Drosophila melanogaster BcDNA:RE27552 (RE27552p)

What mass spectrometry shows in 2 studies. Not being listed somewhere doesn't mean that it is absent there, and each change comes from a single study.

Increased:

  Fl(2)d knockdown vs lacZ control knockdown, in Drosophila S2R+ cells: quantified only in Fl(2)d knockdown (n=4)

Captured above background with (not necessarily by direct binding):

  UV crosslinked vs non-crosslinked, in oligo-dT polyA+ RNA pull-downs from Drosophila S2 cells: 16x (n=3)
  formaldehyde crosslinked vs non-crosslinked, in oligo-dT polyA+ RNA pull-downs from Drosophila S2 cells: 7.1x (n=3)